Integrin linked kinase, isoform A (Ilk), Drosophila melanogaster

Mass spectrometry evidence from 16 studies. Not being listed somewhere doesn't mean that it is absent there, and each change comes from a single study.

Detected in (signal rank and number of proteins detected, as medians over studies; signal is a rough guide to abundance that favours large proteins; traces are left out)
• female reproductive tract | #470 of 1700 (1 study)
• larva | #1300 of 5100 (2 studies, 900 to 1600)
• S2R+ cells | #1200 of 4200 (1 study)
• prepupa | #1500 of 6900 (1 study)
• head | #1400 of 5300 (3 studies, 1300 to 1800)
• S2 cells | #770 of 1400 (1 study)
• whole body | #1500 of 4900 (2 studies, 1300 to 1600)
• S2 cells (Drosophila melanogaster with Cricket paralysis virus) | #780 of 1400 (1 study)
• midgut | #980 of 1900 (2 studies, 790 to 1200)
• testis | #2200 of 5700 (1 study)
• flight muscle | #1400 of 2200 (1 study)

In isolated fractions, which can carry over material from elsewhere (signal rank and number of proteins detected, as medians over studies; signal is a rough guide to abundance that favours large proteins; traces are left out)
• S2 cells, lipid droplets | #480 of 4100 (1 study)
• L2-4 cells, soluble nuclear extract | #520 of 3800 (1 study)
• L2-4 cells, chromatin | #810 of 3400 (1 study)
• L2-4 cells, final pellet | #960 of 3300 (1 study)

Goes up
• salm knockdown vs wild type [indirect flight muscles of adult Drosophila melanogaster]: 2.7-fold (n=2)

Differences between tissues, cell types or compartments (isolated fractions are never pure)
• jump muscle vs flight muscle [Drosophila melanogaster]: 1.8-fold higher (n=2)